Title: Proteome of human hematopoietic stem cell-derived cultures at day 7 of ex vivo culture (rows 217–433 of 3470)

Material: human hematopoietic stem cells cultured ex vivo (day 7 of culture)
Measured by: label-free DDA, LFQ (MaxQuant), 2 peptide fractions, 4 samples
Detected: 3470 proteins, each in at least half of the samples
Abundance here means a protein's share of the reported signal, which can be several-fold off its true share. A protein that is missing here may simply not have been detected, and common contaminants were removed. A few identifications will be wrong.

Alpha-taxilin (TXLNA) | 0.09%
Stathmin (STMN1) | 0.09%
Rho GDP-dissociation inhibitor 1 (ARHGDIA) | 0.089%
High mobility group protein B2 (HMGB2) | 0.089%
Far upstream element-binding protein 2 (KHSRP) | 0.088%
Chromobox protein homolog 3 (CBX3) | 0.088%
Transcription initiation factor IIB (GTF2B) | 0.088%, found in 3 of 4
Heterogeneous nuclear ribonucleoprotein R (HNRNPR) | 0.088%
Rho GDP-dissociation inhibitor 2 (ARHGDIB) | 0.087%
Microtubule-associated protein RP/EB family member 1 (MAPRE1) | 0.087%
Clathrin heavy chain 1 (CLTC) | 0.087%
ELAV-like protein 1 (ELAVL1) | 0.086%
Importin subunit beta-1 (KPNB1) | 0.086%
Ubiquitin-conjugating enzyme E2 N (UBE2N/UBE2NL) | 0.086%
Calreticulin (CALR) | 0.085%
Transformer-2 protein homolog beta (TRA2B) | 0.085%
Lysosomal acid glucosylceramidase (GBA1) | 0.085%
Pyruvate kinase PKM (PKM) | 0.085%
Non-POU domain-containing octamer-binding protein (NONO) | 0.085%
Large ribosomal subunit protein eL14 (RPL14) | 0.084%
F-actin-capping protein subunit alpha-1 (CAPZA1) | 0.084%
Small ribosomal subunit protein uS12 (RPS23) | 0.083%
Peptidyl-prolyl cis-trans isomerase B (PPIB) | 0.083%
Single-stranded DNA-binding protein, mitochondrial (SSBP1) | 0.082%
Inosine-5'-monophosphate dehydrogenase 2 (IMPDH2) | 0.082%
Small ribosomal subunit protein eS24 (RPS24) | 0.082%
Eukaryotic translation initiation factor 3 subunit A (EIF3A) | 0.081%
Oligoribonuclease, mitochondrial (REXO2) | 0.081%
Proteasome subunit beta type-2 (PSMB2) | 0.081%
Proteasome subunit alpha type-1 (PSMA1) | 0.081%
Threonine--tRNA ligase 1, cytoplasmic (TARS1) | 0.08%
28 kDa heat- and acid-stable phosphoprotein (PDAP1) | 0.08%
Adenylyl cyclase-associated protein 1 (CAP1) | 0.079%
Ras-related protein Rab-10 (RAB10) | 0.079%
Pre-mRNA-processing factor 19 (PRPF19) | 0.078%
Heterogeneous nuclear ribonucleoprotein U-like protein 2 (HNRNPUL2) | 0.078%
Histone H3-7 (H3-7) | 0.077%
Eukaryotic translation initiation factor 2 subunit 1 (EIF2S1) | 0.077%
Calcyclin-binding protein (CACYBP) | 0.077%
Small nuclear ribonucleoprotein Sm D3 (SNRPD3) | 0.077%
Phosphoglycerate mutase 1 (PGAM1) | 0.077%
Glucose-6-phosphate isomerase (GPI) | 0.076%
Talin-1 (TLN1) | 0.076%
Prohibitin-2 (PHB2) | 0.076%
Fatty acid synthase (FASN) | 0.076%
Cleavage and polyadenylation specificity factor subunit 5 (NUDT21) | 0.076%
Adenylate kinase 2, mitochondrial (AK2) | 0.075%
Ubiquitin-like modifier-activating enzyme 1 (UBA1) | 0.075%
Peptidyl-prolyl cis-trans isomerase FKBP4 (FKBP4) | 0.074%
Small nuclear ribonucleoprotein E (SNRPE) | 0.074%
DNA replication licensing factor MCM3 (MCM3) | 0.074%
T-complex protein 1 subunit alpha (TCP1) | 0.074%
Large ribosomal subunit protein eL38 (RPL38) | 0.073%
SAP domain-containing ribonucleoprotein (SARNP) | 0.073%
Sorting nexin-3 (SNX3) | 0.072%
Alanine--tRNA ligase, cytoplasmic (AARS1) | 0.071%
Peroxiredoxin-1 (PRDX1) | 0.071%
Cleavage and polyadenylation specificity factor subunit 7 (CPSF7) | 0.071%
Polyadenylate-binding protein 2 (PABPN1) | 0.071%
Far upstream element-binding protein 1 (FUBP1) | 0.071%
Hsp90 co-chaperone Cdc37 (CDC37) | 0.071%
Cytochrome c (CYCS) | 0.071%
Mitotic checkpoint protein BUB3 (BUB3) | 0.07%
Deoxyuridine 5'-triphosphate nucleotidohydrolase, mitochondrial (DUT) | 0.07%
Small nuclear ribonucleoprotein-associated protein N (SNRPN/SNRPB) | 0.07%
ATR-interacting protein (ATRIP) | 0.07%
Signal transducer and activator of transcription 5A (STAT5A) | 0.07%
Serine hydroxymethyltransferase, mitochondrial (SHMT2) | 0.069%
Eukaryotic translation initiation factor 3 subunit B (EIF3B) | 0.069%
C-1-tetrahydrofolate synthase, cytoplasmic (MTHFD1) | 0.069%
Adenosylhomocysteinase (AHCY) | 0.069%
AP-3 complex subunit beta-1 (AP3B1) | 0.069%
Eukaryotic translation initiation factor 2 subunit 3 (EIF2S3/EIF2S3B) | 0.069%
Nascent polypeptide-associated complex subunit alpha (NACA) | 0.069%
Ornithine aminotransferase, mitochondrial (OAT) | 0.069%
RuvB-like 1 (RUVBL1) | 0.068%
DNA replication licensing factor MCM2 (MCM2) | 0.068%
Heat shock protein 105 kDa (HSPH1) | 0.068%
Nesprin-1 (SYNE1) | 0.068%
F-actin-capping protein subunit beta (CAPZB) | 0.067%
Proteasome subunit alpha type-3 (PSMA3) | 0.067%
Programmed cell death 6-interacting protein (PDCD6IP) | 0.067%
S-adenosylmethionine synthase isoform type-2 (MAT2A) | 0.067%
Eukaryotic translation initiation factor 3 subunit G (EIF3G) | 0.066%
Eukaryotic initiation factor 4A-III (EIF4A3) | 0.066%
Cytochrome c oxidase subunit 4 isoform 1, mitochondrial (COX4I1) | 0.065%
Peroxiredoxin-2 (PRDX2) | 0.065%
Bifunctional purine biosynthesis protein ATIC (ATIC) | 0.065%
Eukaryotic peptide chain release factor GTP-binding subunit ERF3A (GSPT1) | 0.065%
Histone H1.3 (H1-3) | 0.065%
Talin-2 (TLN2) | 0.064%
Heat shock 70 kDa protein 4 (HSPA4) | 0.064%
Actin-related protein 2/3 complex subunit 5 (ARPC5) | 0.064%
DNA replication licensing factor MCM6 (MCM6) | 0.064%
Hepatoma-derived growth factor (HDGF) | 0.064%
Citrate synthase, mitochondrial (CS) | 0.064%
X-ray repair cross-complementing protein 6 (XRCC6) | 0.064%
Ezrin (EZR) | 0.064%
Small ribosomal subunit protein eS10 (RPS10/RPS10P5) | 0.064%
U1 small nuclear ribonucleoprotein A (SNRPA) | 0.064%
DNA replication licensing factor MCM4 (MCM4) | 0.063%
Spliceosome RNA helicase DDX39B (DDX39B) | 0.063%
Adenine phosphoribosyltransferase (APRT) | 0.062%
Prohibitin 1 (PHB1) | 0.062%
Hypoxanthine-guanine phosphoribosyltransferase (HPRT1) | 0.061%
Interleukin enhancer-binding factor 2 (ILF2) | 0.061%
26S proteasome regulatory subunit 6B (PSMC4) | 0.061%
Ubiquitin-conjugating enzyme E2 L3 (UBE2L3/UBE2L5) | 0.06%
Proteasome subunit alpha type-4 (PSMA4) | 0.06%
Peptidyl-prolyl cis-trans isomerase FKBP1A (FKBP1A) | 0.06%
Aldo-keto reductase family 1 member C3 (AKR1C3) | 0.06%
Guanine nucleotide-binding protein G(I)/G(S)/G(T) subunit beta-2 (GNB2) | 0.06%
CCHC-type zinc finger nucleic acid binding protein (CNBP) | 0.06%
14-3-3 protein eta (YWHAH) | 0.059%
Elongation factor Tu, mitochondrial (TUFM) | 0.059%
LIM and SH3 domain protein 1 (LASP1) | 0.059%
DNA replication licensing factor MCM7 (MCM7) | 0.059%
Delta(3,5)-Delta(2,4)-dienoyl-CoA isomerase, mitochondrial (ECH1) | 0.058%
BUB3-interacting and GLEBS motif-containing protein ZNF207 (ZNF207) | 0.058%
Proteasome subunit alpha type-6 (PSMA6) | 0.058%
Serine/threonine-protein kinase MRCK alpha (CDC42BPA) | 0.058%
Heat shock 70 kDa protein 1B (HSPA1B/HSPA1A) | 0.058%
Phosphoserine phosphatase (PSPH) | 0.058%, found in 3 of 4
RNA-binding protein EWS (EWSR1) | 0.058%
Host cell factor 1 (HCFC1) | 0.058%
Gamma-aminobutyric acid receptor-associated protein-like 2 (GABARAPL2) | 0.058%
ADP-ribosylation factor 4 (ARF4) | 0.057%
Protein disulfide-isomerase A6 (PDIA6) | 0.057%
PHD finger-like domain-containing protein 5A (PHF5A) | 0.057%
WD repeat-containing protein 1 (WDR1) | 0.056%
Myosin regulatory light chain 12A (MYL12A/MYL12B/MYL9) | 0.056%
DNA replication licensing factor MCM5 (MCM5) | 0.055%
ATPase inhibitor, mitochondrial (ATP5IF1) | 0.055%
KH domain-containing, RNA-binding, signal transduction-associated protein 1 (KHDRBS1) | 0.055%
Asparagine--tRNA ligase, cytoplasmic (NARS1) | 0.055%
RuvB-like 2 (RUVBL2) | 0.055%
Splicing factor U2AF 65 kDa subunit (U2AF2) | 0.055%
Ras-related protein Rap-1b (RAP1B/RAP1BL) | 0.055%
ATP-dependent RNA helicase A (DHX9) | 0.054%
Eukaryotic translation initiation factor 3 subunit E (EIF3E) | 0.054%
Splicing factor 3B subunit 2 (SF3B2) | 0.054%
Eosinophil peroxidase (EPX) | 0.054%
Pyruvate kinase PKLR (PKLR) | 0.053%
Ran GTPase-activating protein 1 (RANGAP1) | 0.053%
U1 small nuclear ribonucleoprotein 70 kDa (SNRNP70) | 0.053%
Signal recognition particle 14 kDa protein (SRP14) | 0.053%
Putative RNA-binding protein Luc7-like 1 (LUC7L) | 0.053%
ATP-citrate synthase (ACLY) | 0.053%
Glutathione S-transferase P (GSTP1) | 0.052%
Luc7-like protein 3 (LUC7L3) | 0.052%
Enoyl-CoA hydratase, mitochondrial (ECHS1) | 0.052%
ADP-ribosylation factor 1 (ARF1/ARF3) | 0.052%
Endoplasmic reticulum resident protein 29 (ERP29) | 0.052%
116 kDa U5 small nuclear ribonucleoprotein component (EFTUD2) | 0.052%
Cleavage and polyadenylation specificity factor subunit 6 (CPSF6) | 0.052%
Isocitrate dehydrogenase [NADP] cytoplasmic (IDH1) | 0.052%
E3 ubiquitin-protein ligase HUWE1 (HUWE1) | 0.051%
Cyclin-dependent kinase 6 (CDK6) | 0.051%
Spectrin alpha chain, erythrocytic 1 (SPTA1) | 0.051%
U1 small nuclear ribonucleoprotein C (SNRPC) | 0.051%
Splicing factor 3A subunit 1 (SF3A1) | 0.051%
Eukaryotic translation initiation factor 3 subunit H (EIF3H) | 0.051%
Hydroxymethylglutaryl-CoA synthase, cytoplasmic (HMGCS1) | 0.05%
Glutaredoxin-3 (GLRX3) | 0.05%
Fructose-bisphosphate aldolase C (ALDOC) | 0.05%
Eukaryotic translation initiation factor 3 subunit D (EIF3D) | 0.05%
Peptidyl-prolyl cis-trans isomerase FKBP3 (FKBP3) | 0.05%
FACT complex subunit SPT16 (SUPT16H) | 0.05%
Purine nucleoside phosphorylase (PNP) | 0.049%
Protein disulfide-isomerase A4 (PDIA4) | 0.049%
Protein DEK (DEK) | 0.049%
Serine-threonine kinase receptor-associated protein (STRAP) | 0.049%
Proteasome subunit alpha type-2 (PSMA2) | 0.049%
Proteasome subunit alpha type-7 (PSMA7) | 0.049%
Fatty acid-binding protein 5 (FABP5) | 0.049%
Vimentin (VIM) | 0.049%
Malate dehydrogenase, cytoplasmic (MDH1) | 0.049%
SRA stem-loop-interacting RNA-binding protein, mitochondrial (SLIRP) | 0.049%
Eukaryotic translation initiation factor 1 (EIF1) | 0.049%
Microtubule-associated protein 4 (MAP4) | 0.049%
ATP-dependent 6-phosphofructokinase, platelet type (PFKP) | 0.048%
Small ribosomal subunit protein uS14 (RPS29) | 0.048%
Oxygen-dependent coproporphyrinogen-III oxidase, mitochondrial (CPOX) | 0.048%
Splicing factor U2AF 35 kDa subunit (U2AF1/U2AF1L4) | 0.048%
Ribosome biogenesis protein WDR12 (WDR12) | 0.048%
Inorganic pyrophosphatase (PPA1) | 0.048%
Splicing factor 3B subunit 3 (SF3B3) | 0.047%
Lysosome-associated membrane glycoprotein 1 (LAMP1) | 0.047%
Small ribosomal subunit protein eS21 (RPS21) | 0.047%
Ras GTPase-activating-like protein IQGAP2 (IQGAP2) | 0.047%
Cytochrome b-c1 complex subunit 1, mitochondrial (UQCRC1) | 0.047%
Metallothionein-1E (MT1E) | 0.047%
Thyroid hormone receptor-associated protein 3 (THRAP3) | 0.047%
WD repeat and HMG-box DNA-binding protein 1 (WDHD1) | 0.047%
Replication protein A 32 kDa subunit (RPA2) | 0.047%
Small nuclear ribonucleoprotein G (SNRPG/SNRPGP15) | 0.047%
rRNA 2'-O-methyltransferase fibrillarin (FBL) | 0.047%
Protein CDV3 homolog (CDV3) | 0.047%
Aspartate--tRNA ligase, cytoplasmic (DARS1) | 0.046%
ATP-dependent RNA helicase DDX3X (DDX3X) | 0.046%
Fumarate hydratase, mitochondrial (FH) | 0.046%
Large ribosomal subunit protein eL37 (RPL37) | 0.046%
26S proteasome non-ATPase regulatory subunit 11 (PSMD11) | 0.046%
Flap endonuclease 1 (FEN1) | 0.046%
DnaJ homolog subfamily C member 8 (DNAJC8) | 0.046%
Eukaryotic translation initiation factor 3 subunit L (EIF3L) | 0.046%
ATP-dependent RNA helicase DDX1 (DDX1) | 0.046%
Importin-5 (IPO5) | 0.045%
Fascin (FSCN1) | 0.045%
Far upstream element-binding protein 3 (FUBP3) | 0.045%
Phosphatidylinositol-binding clathrin assembly protein (PICALM) | 0.045%
26S proteasome non-ATPase regulatory subunit 1 (PSMD1) | 0.045%
Nucleoprotein TPR (TPR) | 0.045%
Acidic leucine-rich nuclear phosphoprotein 32 family member B (ANP32B) | 0.045%
RNA-binding protein 3 (RBM3) | 0.045%
Acylamino-acid-releasing enzyme (APEH) | 0.045%
Septin-2 (SEPTIN2) | 0.045%